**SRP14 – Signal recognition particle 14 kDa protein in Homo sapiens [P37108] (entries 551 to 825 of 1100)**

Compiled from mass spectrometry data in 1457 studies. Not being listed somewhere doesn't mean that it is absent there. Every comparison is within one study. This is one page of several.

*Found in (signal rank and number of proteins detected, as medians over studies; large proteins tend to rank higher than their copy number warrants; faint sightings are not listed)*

- endothelial cells: no. 810 of 2700 (2 studies, 240 to 1400)
- Purkinje cells: no. 910 of 3400 (1 study)
- right atrial appendage: no. 980 of 3900 (1 study)
- thoracic aorta: no. 1300 of 6800 (1 study)
- paraganglioma: no. 920 of 3500 (1 study)
- A673 cells: no. 1200 of 5900 (2 studies, 860 to 1600)
- prefrontal cortex: no. 1100 of 5100 (2 studies, 690 to 1600)
- breast cell lines: no. 770 of 2300 (1 study)
- kidney tubular epithelial cells: no. 1500 of 9200 (1 study)
- 1BR3-hTERT cells: no. 1400 of 7400 (1 study)
- HGEK-16 gingival keratinocytes (Homo sapiens with Aggregatibacter aphrophilus with Aggregatibacter actinomycetemcomitans): no. 910 of 3300 (1 study)
- mesangial cells: no. 1300 of 6800 (1 study)
- HPAC cells: no. 780 of 2400 (3 studies, 760 to 1200)
- HGEK-16 gingival keratinocytes (Homo sapiens with Aggregatibacter aphrophilus): no. 920 of 3300 (1 study)
- cerebellar cortex: no. 540 of 1100 (2 studies, 180 to 900)
- RT-112 cells: no. 820 of 2600 (2 studies, 53 to 1600)
- HFF-1 cells (Homo sapiens with Monkeypox virus): no. 890 of 3000 (1 study)
- SiHa cells (Homo sapiens with Human papillomavirus type 16): no. 1000 of 3900 (1 study)
- SW48 cells: no. 950 of 3400 (1 study)
- LUHMES cells: no. 1100 of 4700 (2 studies, 210 to 2000)
- mature monocyte-derived dendritic cells: no. 1000 of 3800 (1 study)
- A549 cells (Homo sapiens with Human adenovirus C serotype 5): no. 1200 of 5600 (1 study)
- tumor interstitial fluid: no. 780 of 2200 (1 study)
- low-density neutrophils: no. 940 of 3200 (1 study)
- trophoblast stem cells: no. 1200 of 5200 (2 studies, 950 to 1400)
- breast: no. 850 of 2600 (5 studies, 440 to 1100)
- SCC61 cells: no. 950 of 3300 (1 study)
- BT12 cells: no. 800 of 2400 (1 study)
- Calu-3 cells: no. 1400 of 7400 (2 studies, 1000 to 1800)
- Hs 578T cells: no. 1300 of 5600 (2 studies, 1000 to 1500)
- 786-O cells: no. 670 of 1600 (3 studies, 260 to 910)
- transplanted colon organoids: no. 1100 of 4700 (1 study)
- ReN-derived astrocytes: no. 810 of 2300 (1 study)
- skin fibroblasts: no. 1100 of 4100 (8 studies, middle half 820 to 1200)
- jejunal mucosa: no. 1400 of 6400 (1 study)
- amniotic fluid cells: no. 880 of 2700 (1 study)
- ARPE-19 cells: no. 1400 of 6600 (2 studies, 780 to 2000)
- NCI-H1650 cells: no. 980 of 3300 (1 study)
- cerebellum: no. 1000 of 3700 (4 studies, 860 to 1600)
- Capan-2 cells: no. 830 of 2400 (3 studies, 680 to 920)
- epidermal keratinocytes: no. 920 of 2900 (3 studies, 520 to 1200)
- H226 cells: no. 950 of 3100 (1 study)
- SiHa cells: no. 640 of 1400 (1 study)
- ventricular zone: no. 860 of 2600 (1 study)
- KM12C cells: no. 1400 of 6800 (1 study)
- coronary artery endothelial cells: no. 1100 of 3900 (4 studies, 520 to 1400)
- umbilical cord blood: no. 800 of 2200 (1 study)
- NB1 cells: no. 1600 of 8300 (2 studies, 330 to 2800)
- kidney cortex: no. 960 of 3100 (3 studies, 190 to 1200)
- sensorimotor cortex: no. 980 of 3200 (1 study)
- Caki-2 cells: no. 790 of 2100 (2 studies, 350 to 1200)
- OMM2.3 cells: no. 1000 of 3300 (1 study)
- internal thoracic artery endothelial cells: no. 950 of 3000 (1 study)
- placenta: no. 700 of 1600 (1 study)
- Caki-1 cells: no. 820 of 2200 (3 studies, 230 to 1200)
- WM-266-4 cells: no. 870 of 2500 (1 study)
- CaOV3 cells: no. 1200 of 5000 (1 study)
- A1847 cells: no. 1200 of 4400 (1 study)
- endometrium: no. 1100 of 4000 (1 study)
- HGEK-16 gingival keratinocytes: no. 980 of 3100 (1 study)
- MDA-MB-468 cells: no. 1300 of 5600 (5 studies, 900 to 2100)
- NCI-H1568 cells: no. 1500 of 7200 (1 study)
- iPSC-derived skeletal muscle cells: no. 600 of 1200 (1 study)
- C-28/I2 cells: no. 1100 of 3800 (1 study)
- pancreas: no. 1100 of 3600 (6 studies, 310 to 2800)
- Huh7 cells (Homo sapiens with Poliovirus): no. 760 of 1800 (1 study)
- bone marrow mesenchymal stromal cells: no. 1200 of 4800 (2 studies, 1100 to 1400)
- LN-229 cells: no. 960 of 2900 (1 study)
- lymphoblastoid cells: no. 1100 of 3600 (2 studies, 960 to 1200)
- colon goblet cells: no. 1500 of 6800 (1 study)
- middle temporal gyrus: no. 1000 of 3200 (1 study)
- UMRC-2 cells: no. 890 of 2400 (1 study)
- urothelial cells: no. 1600 of 7500 (1 study)
- hTERT-BJ-5ta fibroblasts: no. 880 of 2300 (1 study)
- rectal cancer: no. 1200 of 4000 (1 study)
- HCA2 fibroblasts: no. 820 of 2000 (1 study)
- endometrial stromal cells: no. 660 of 1300 (1 study)
- cerebral cortex: no. 1400 of 5500 (5 studies, 140 to 1800)
- proximal colon: no. 730 of 1600 (1 study)
- SUIT-2 cells: no. 890 of 2300 (2 studies, 830 to 940)
- RC-K8 cells: no. 1600 of 7800 (1 study)
- pancreatic ductal adenocarcinoma cells: no. 700 of 1400 (1 study)
- primary hepatocytes: no. 1300 of 4900 (3 studies, 720 to 1700)
- urothelial cells (Homo sapiens with BK polyomavirus): no. 1600 of 7500 (1 study)
- MCF7 and T47D cells: no. 1600 of 7400 (1 study)
- distal colon: no. 740 of 1600 (1 study)
- ascending colon: no. 890 of 2300 (1 study)
- HFFF2 cells: no. 1500 of 6700 (1 study)
- T2 cells: no. 1300 of 4700 (1 study)
- interventricular septum: no. 1400 of 5400 (1 study)
- osteoblasts: no. 1600 of 7100 (1 study)
- bladder cancer cell lines: no. 1300 of 4900 (1 study)
- anterior lens capsule: no. 1400 of 5500 (1 study)
- HBEC3-KT cells: no. 1300 of 4600 (1 study)
- bronchial epithelial cells: no. 1200 of 3700 (3 studies, 600 to 1700)
- WPMY-1 cells: no. 1100 of 3100 (1 study)
- retinal pigment epithelium: no. 1600 of 7100 (1 study)
- testis: no. 1200 of 3900 (2 studies, 800 to 1600)
- white matter: no. 980 of 2500 (4 studies, 690 to 2100)
- MKN cells: no. 920 of 2200 (1 study)
- adrenal gland: no. 1600 of 6300 (3 studies, 810 to 1700)
- macrophages: no. 1200 of 3900 (1 study)
- iPSC-derived neuronal cells: no. 1700 of 7600 (1 study)
- honeycomb cyst airway: no. 1200 of 3500 (1 study)
- pancreatic islets: no. 1400 of 4700 (3 studies, 690 to 2000)
- UM-UC-3 cells: no. 1400 of 5200 (1 study)
- brain: no. 1400 of 4900 (4 studies, 660 to 1700)
- NT2-D1 cells: no. 1400 of 4800 (1 study)
- renal proximal tubular epithelial cells: no. 1700 of 7500 (1 study)
- SNU-423 cells: no. 1600 of 6600 (1 study)
- heart left ventricle: no. 1300 of 4300 (4 studies, 1200 to 2000)
- jejunal enterocytes: no. 1600 of 6200 (1 study)
- iPSC-derived microglia: no. 1600 of 6500 (3 studies, 800 to 2300)
- dental pulp: no. 600 of 870 (1 study)
- skeletal muscle myotubes: no. 1200 of 3400 (2 studies, 970 to 1400)
- THP-1 macrophages (Homo sapiens with Vaccinia virus): no. 1700 of 7200 (1 study)
- iris: no. 1100 of 2800 (1 study)
- 1411H cells: no. 930 of 2100 (1 study)
- WI-38 cells: no. 1000 of 2500 (1 study)
- renal proximal tubular epithelial cells (Homo sapiens with BK polyomavirus): no. 1800 of 7500 (1 study)
- midbrain organoids: no. 1400 of 4400 (2 studies, 1100 to 1600)
- SUIT-2.028 cells: no. 860 of 1700 (1 study)
- AML blasts: no. 1600 of 5800 (2 studies, 390 to 2700)
- peripheral blood leukocytes: no. 1300 of 4100 (1 study)
- hepatocytes: no. 1200 of 3500 (7 studies, 720 to 1600)
- KM12SM cells: no. 1700 of 6700 (1 study)
- acute myeloid leukemia cells: no. 1400 of 4300 (1 study)
- cancer cell lines: no. 1800 of 6900 (2 studies, 1500 to 2000)
- skeletal muscle organoids: no. 640 of 920 (1 study)
- TEX cells: no. 1700 of 6800 (1 study)
- dentate gyrus: no. 1500 of 4900 (1 study)
- JJN-3 cells: no. 1900 of 8400 (1 study)
- MEL202 R625G-DEG cells: no. 1900 of 7900 (1 study)
- glioblastoma stem cells: no. 1100 of 2900 (2 studies, 900 to 1400)
- 2-cell embryo: no. 1600 of 6100 (1 study)
- hTERT RPE-1 cells: no. 1800 of 7100 (3 studies, 360 to 2200)
- ACH-3P cells: no. 1100 of 2600 (1 study)
- HFFF2 cells (Homo sapiens with Human betaherpesvirus 5): no. 1800 of 6800 (1 study)
- pancreatic stroma: no. 970 of 2000 (1 study)
- RERF-LC-KJ cells: no. 1200 of 3300 (1 study)
- bone marrow mesenchymal stem cells: no. 1400 of 4000 (3 studies, 78 to 1500)
- OVCAR-8 cells: no. 1700 of 6300 (2 studies, 720 to 2700)
- A-498 cells: no. 1600 of 5300 (2 studies, 1400 to 1700)
- meningioma: no. 1000 of 2100 (1 study)
- aortic valve: no. 1400 of 3800 (1 study)
- glioblastoma tumor: no. 1200 of 3100 (1 study)
- synovial membrane: no. 1800 of 7000 (1 study)
- foreskin fibroblasts: no. 1500 of 4900 (2 studies, 740 to 2300)
- thyroid: no. 1000 of 2000 (2 studies, 580 to 1400)
- carotid atherosclerotic plaque: no. 1200 of 3000 (2 studies, 990 to 1400)
- skin: no. 1300 of 3400 (9 studies, middle half 1200 to 1700)
- placenta barrier model: no. 1900 of 7000 (1 study)
- NCI-H838 cells: no. 1300 of 3100 (1 study)
- PC-3 and PC-3M cells: no. 1100 of 2600 (1 study)
- olfactory mucosa: no. 1300 of 3300 (1 study)
- skin mast cells: no. 1200 of 2900 (1 study)
- nasal mucosa: no. 1400 of 4000 (1 study)
- Hs 766T cells: no. 1100 of 2400 (2 studies, 910 to 1300)
- brown adipocytes: no. 1300 of 3100 (1 study)
- colon mucosa: no. 1400 of 3700 (4 studies, 1300 to 1700)
- small airway: no. 1200 of 2600 (1 study)
- K029A cells: no. 1900 of 6600 (1 study)
- intracellular in epithelial cells (Pseudomonas aeruginosa with Homo sapiens): no. 1500 of 4200 (1 study)
- kidney: no. 1300 of 3200 (7 studies, 660 to 1700)
- gastric tumor tissue immune cells: no. 920 of 1600 (1 study)
- aortic smooth muscle cells: no. 1700 of 5300 (1 study)
- Patu-T cells: no. 1200 of 2800 (1 study)
- MRC-5 cells: no. 1600 of 4700 (2 studies, 810 to 2400)
- liver microtissues: no. 840 of 1300 (1 study)
- bronchial epithelial cells (Homo sapiens with Severe acute respiratory syndrome-related coronavirus): no. 1700 of 5400 (1 study)
- dorsolateral prefrontal cortex: no. 1200 of 2800 (1 study)
- ACHN cells: no. 1400 of 3400 (1 study)
- hepatocyte spheroids: no. 1300 of 3200 (3 studies, 890 to 1600)
- intestine: no. 1100 of 2400 (2 studies, 790 to 1500)
- pancreatic cancer cell lines: no. 1400 of 3500 (1 study)
- femoral artery: no. 1400 of 3600 (1 study)
- hepatic stellate cells: no. 1900 of 6400 (1 study)
- bronchoalveolar lavage fluid: no. 1400 of 3300 (2 studies, 1300 to 1400)
- gingival crevicular fluid (Homo sapiens with microbial community): no. 1200 of 2500 (1 study)
- heart: no. 1400 of 3500 (4 studies, 980 to 1600)
- ileum: no. 1400 of 3500 (1 study)
- cultured breast cell line: no. 2000 of 6900 (1 study)
- liver: no. 1600 of 4700 (19 studies, middle half 1300 to 2100)
- bronchial epithelial cells (Homo sapiens with Severe acute respiratory syndrome coronavirus 2): no. 1700 of 5400 (1 study)
- bone marrow stromal stem cells: no. 1400 of 3700 (1 study)
- left atrium: no. 1700 of 5300 (1 study)
- bone marrow reticulocytes: no. 1000 of 1700 (1 study)
- fibroblasts (Homo sapiens with Human betaherpesvirus 5): no. 2000 of 6900 (1 study)
- monocytes (Homo sapiens with Zika virus): no. 1300 of 2800 (1 study)
- meninges: no. 1200 of 2400 (1 study)
- 2102Ep cells: no. 1400 of 3200 (1 study)
- urothelial tumor cells: no. 1500 of 3700 (1 study)
- CHME3 cells: no. 1500 of 3800 (1 study)
- sonicate fluid: no. 1300 of 2700 (1 study)
- HFE145 cells: no. 1200 of 2400 (1 study)
- cartilage chondrocytes: no. 1400 of 3100 (1 study)
- skeletal muscle: no. 1400 of 3100 (6 studies, 750 to 2000)
- ECRF24 cells: no. 1400 of 3300 (1 study)
- glomeruli: no. 1600 of 3800 (2 studies, 700 to 2400)
- ocular surface: no. 1000 of 1600 (1 study)
- soleus muscle: no. 1700 of 4700 (2 studies, 940 to 2500)
- stem cell-derived cerebral organoids: no. 1900 of 5600 (1 study)
- cervical squamous cell carcinoma cells: no. 2000 of 6300 (1 study)
- MDA-MB-231-LM2 cells: no. 1900 of 5600 (1 study)
- terminal ileum: no. 1000 of 1500 (1 study)
- hippocampal graft (Homo sapiens with Mus musculus): no. 2200 of 7600 (1 study)
- outer annulus fibrosus: no. 990 of 1500 (1 study)
- epidermis: no. 1300 of 2600 (1 study)
- frontal cortex: no. 1600 of 3900 (4 studies, 910 to 2400)
- fibroblasts (Homo sapiens with Murine respirovirus): no. 2200 of 7300 (1 study)
- metastatic pancreatic ductal adenocarcinoma tumor: no. 2200 of 7000 (1 study)
- coronary artery smooth muscle cells: no. 1500 of 3600 (2 studies, 1400 to 1700)
- myospheres: no. 1300 of 2500 (1 study)
- cancer-associated fibroblasts: no. 2100 of 6700 (2 studies, 1900 to 2300)
- urothelial tumoroids: no. 1600 of 3800 (1 study)
- iPSC-derived macrophages: no. 1700 of 4500 (4 studies, 720 to 4500)
- adipose tissue mast cells: no. 1400 of 3000 (1 study)
- trophectoderm stem cells: no. 1400 of 3000 (1 study)
- Tig120 fibroblasts: no. 1500 of 3500 (1 study)
- skeletal muscle fibers: no. 1200 of 2200 (2 studies, 1100 to 1400)
- right atrium: no. 1900 of 5200 (2 studies, 1500 to 2300)
- left ventricle: no. 1900 of 5000 (5 studies, 780 to 2200)
- temporal cortex: no. 1900 of 5300 (1 study)
- NUGC-4 cells: no. 1300 of 2300 (1 study)
- SW1710 cells: no. 1300 of 2500 (1 study)
- chorionic villi: no. 1000 of 1500 (1 study)
- MKN45 cells: no. 1300 of 2400 (1 study)
- glomerulus: no. 1200 of 1800 (4 studies, 560 to 1200)
- tear fluid: no. 1500 of 3000 (5 studies, 910 to 2200)
- A549 cells (Homo sapiens with Simian adenovirus Y25 with Severe acute respiratory syndrome coronavirus 2): no. 2200 of 6400 (1 study)
- HaCaT cells (Homo sapiens with Human alphaherpesvirus 1): no. 2100 of 5800 (1 study)
- urinary bladder: no. 1500 of 3100 (2 studies, 990 to 2100)
- MRC-5 cells (Homo sapiens with Simian adenovirus Y25 with Severe acute respiratory syndrome coronavirus 2): no. 2100 of 5900 (1 study)
- UPMM3 cells: no. 1600 of 3200 (1 study)
- muscle-tendon tissue: no. 1500 of 3000 (1 study)
- naive pluripotent stem cells: no. 1800 of 4300 (1 study)
- fibroblastic foci: no. 1500 of 2700 (1 study)
- monocyte-derived dendritic cells: no. 1300 of 2100 (1 study)
- uterine fluid: no. 1400 of 2400 (1 study)
- KBM-7 cells: no. 2500 of 7500 (1 study)
- differentiated neurons: no. 1700 of 3200 (1 study)
- HCCLM3 cells: no. 2200 of 5800 (1 study)
- fibroblasts (Homo sapiens with human cytomegalovirus): no. 2400 of 6600 (1 study)
- placental villi (Homo sapiens with Zika virus): no. 1700 of 3200 (1 study)
- UPMM2 cells: no. 1600 of 3000 (1 study)
- SGBS preadipocytes: no. 1500 of 2600 (1 study)
- RD cells (Homo sapiens with Enterovirus A71): no. 1500 of 2600 (1 study)
- anus: no. 1500 of 2600 (1 study)
- placental villi: no. 1700 of 3200 (1 study)
- HFFF-TERT fibroblasts (Homo sapiens with human cytomegalovirus): no. 2300 of 5800 (1 study)
- epithelium overlying fibroblastic foci: no. 1500 of 2500 (1 study)
- olfactory bulb: no. 1700 of 3000 (2 studies, 1600 to 1800)
- hippocampus: no. 2000 of 4100 (2 studies, 1900 to 2000)
- patient-derived tumoroids: no. 2500 of 6600 (1 study)
- infrarenal aorta: no. 1500 of 2300 (1 study)
- subcutaneous adipose tissue: no. 2200 of 4800 (2 studies, 1600 to 2700)
- visceral adipose tissue: no. 1500 of 2300 (1 study)
- thrombus: no. 1500 of 2300 (1 study)
- occipital cortex: no. 2000 of 3800 (1 study)
- HFFF-TERT fibroblasts (Homo sapiens with Human betaherpesvirus 5): no. 2700 of 7000 (2 studies, 2300 to 3200)
- colon submucosa/wall: no. 1800 of 3000 (1 study)
- bone marrow stromal cells: no. 1800 of 2800 (2 studies, 790 to 2800)
- OCI-Ly1 cells: no. 3000 of 7900 (1 study)
- sperm: no. 2400 of 5000 (3 studies, 1500 to 5600)
- gingival fibroblasts (Homo sapiens with Human alphaherpesvirus 1): no. 2500 of 5200 (1 study)
- kidney tubules: no. 2500 of 5000 (1 study)
- mitral valve: no. 1900 of 3000 (1 study)
- iPSC-derived retinal pigment epithelium: no. 3100 of 7600 (1 study)
- myocardium: no. 1900 of 2800 (1 study)
- adipocytes: no. 2200 of 3700 (2 studies, 1300 to 3000)
- cultured adipocytes: no. 2800 of 6000 (1 study)
- pleura: no. 2800 of 5500 (1 study)
- substantia nigra: no. 2700 of 4800 (3 studies, 950 to 2700)
- brainstem: no. 2500 of 4000 (1 study)
- ABC-1 cells: no. 2300 of 3300 (1 study)